**Chlamydomonas reinhardtii CHLRE_11g467633v5 Uncharacterized protein**

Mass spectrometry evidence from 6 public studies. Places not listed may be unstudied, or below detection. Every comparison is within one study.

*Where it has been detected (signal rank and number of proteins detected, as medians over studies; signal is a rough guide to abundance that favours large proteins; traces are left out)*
* cultured cells | no. 2500 of 5400 (4 studies, 1300 to 4400)

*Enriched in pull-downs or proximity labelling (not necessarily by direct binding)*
* anti-HA pull-downs from Chlamydomonas reinhardtii cells | HA-tagged uL5 pull-down (chloramphenicol) vs untagged control pull-down | quantified only in uL5 chloramphenicol (n=3)
* anti-HA pull-downs of plastid ribosomes (uL5c-HA) from Chlamydomonas reinhardtii CC-1690 cells vs anti-HA pull-downs from Chlamydomonas reinhardtii CC-1690 cells without HA-tagged protein | uL5c-HA pull-down vs untagged control, both at 25 °C | quantified only in L5-HA 25C (n=3)